# Monodehydroascorbate reductase 4, peroxisomal (MDAR4) in Arabidopsis thaliana

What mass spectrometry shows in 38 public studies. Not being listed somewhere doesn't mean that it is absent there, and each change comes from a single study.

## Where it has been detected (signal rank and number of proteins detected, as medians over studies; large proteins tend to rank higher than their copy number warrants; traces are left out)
• root	#1800 of 6600 (5 studies, 1200 to 2100)
• rosette	#1800 of 4600 (2 studies, 1300 to 2300)
• leaf	#1400 of 3000 (4 studies, 1200 to 1900)
• cell suspension culture	#1900 of 4800 (1 study)
• seedling	#2100 of 4700 (13 studies, middle half 1300 to 2700)
• shoot	#2100 of 4400 (5 studies, 1500 to 3500)
• seedling (Arabidopsis thaliana with Actinacidiphila cocklensis)	#1600 of 2400 (1 study)
• mature pollen	#2200 of 3700 (1 study)
• whole plant	#2500 of 4600 (5 studies, 1200 to 3800)
• leaf epidermis (Arabidopsis thaliana with Fusarium graminearum)	#2200 of 3600 (1 study)
• cultured cells	#2200 of 3500 (1 study)
• seed	#4100 of 7800 (1 study)

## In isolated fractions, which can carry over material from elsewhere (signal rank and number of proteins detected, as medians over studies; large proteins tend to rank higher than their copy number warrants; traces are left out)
• root, plasma membrane	#490 of 4800 (1 study)
• chloroplasts	#720 of 3700 (1 study)

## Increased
• imbibed (48 h) vs after-ripened seeds, monosomal fraction — seeds of Arabidopsis thaliana accession Col-0 — 7.9x (n=3)
• imbibed (48 h) vs freshly harvested seeds, polysomal fraction — seeds of Arabidopsis thaliana accession Col-0 — 13x (n=3)
• nitrogen starvation vs control with nitrogen, in atg5 knockout — Arabidopsis thaliana plants — 1.8x (n=4)
• nitrogen starvation vs control with nitrogen, in atg7 knockout — Arabidopsis thaliana plants — 1.7x (n=4)

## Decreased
• Cvi-0 vs Col-0, imbibed seeds, monosomal fraction — seeds of Arabidopsis thaliana accession Cvi-0 vs seeds of Arabidopsis thaliana accession Col-0 — 3x (n=3)
• Cvi-0 vs Col-0, imbibed seeds, polysomal fraction — seeds of Arabidopsis thaliana accession Cvi-0 vs seeds of Arabidopsis thaliana accession Col-0 — 4.7x (n=3)
• var1-1 mutant vs wild type, under cold stress at 12 °C — whole Arabidopsis thaliana plants — 2.2x (n=3)

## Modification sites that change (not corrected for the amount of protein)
• K438 ubiquitination (K-ε-GG) (Q9LK94): dexamethasone (10 µM, 6 h, VND7 induction) vs mock, in VND7-VP16-GR line — 10-day-old Arabidopsis thaliana seedlings — 1.7x lower (n=4)